## Pseudomonas putida PP_0382 Carbon-nitrogen hydrolase family protein [Q88QV2]

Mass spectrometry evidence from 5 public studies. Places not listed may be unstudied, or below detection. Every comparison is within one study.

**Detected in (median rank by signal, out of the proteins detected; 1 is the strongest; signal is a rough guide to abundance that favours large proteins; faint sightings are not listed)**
- cultured cells [#1000 of 1900 (5 studies, 740 to 1000)]

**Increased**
- Pseudomonas putida KT2440 wild-type strain cultures; acetate vs glucose as carbon source: 1.7-fold (n=3)
- Pseudomonas putida KT2440 wild-type cells carrying plasmid pTE518; 1 g/L isoprenol vs glucose: 1.9-fold (n=2)
- Pseudomonas putida KT2440 wild-type cells carrying plasmid pTE518; 2 g/L isoprenol vs glucose: 1.9-fold (n=2)
- Pseudomonas putida KT2440 engineered strain 2595; 24 h vs 8 h in deepwell plates: 2.8-fold (n=3)
- Pseudomonas putida KT2440 engineered strain 2595; 48 h vs 8 h in deepwell plates: 2.4-fold (n=3); this study has 2 more such comparisons

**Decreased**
- Pseudomonas putida KT2440 isoprenol-producing CRISPRi strains; CRISPRi of PP_0813, PP_1769, PP_4189 vs control strain: 6-fold (n=3)
- genome-reduced Pseudomonas putida KT2440 SEM1.4 cells grown on acetate minimal medium; acetate-evolved clone vs parental strain, both grown in 100 mM acetate: 2.1-fold (n=4)
- genome-reduced Pseudomonas putida KT2440 SEM1.4 cells grown on acetate minimal medium; gacA E197K and fabB L77P double mutant vs parental strain, both grown in 100 mM acetate: 2-fold (n=4)